# PPP6C, Serine/threonine-protein phosphatase, Chlorocebus sabaeus

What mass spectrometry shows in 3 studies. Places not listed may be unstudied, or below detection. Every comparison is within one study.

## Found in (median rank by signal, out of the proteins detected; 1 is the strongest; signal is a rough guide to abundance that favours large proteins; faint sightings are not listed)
- COS-7 cells: #1500 of 7900 (1 study)
- Vero E6 cells (Chlorocebus sabaeus with Severe acute respiratory syndrome coronavirus 2): #2500 of 5200 (2 studies, 2300 to 2800)
- Vero E6 cells: #2900 of 6100 (1 study)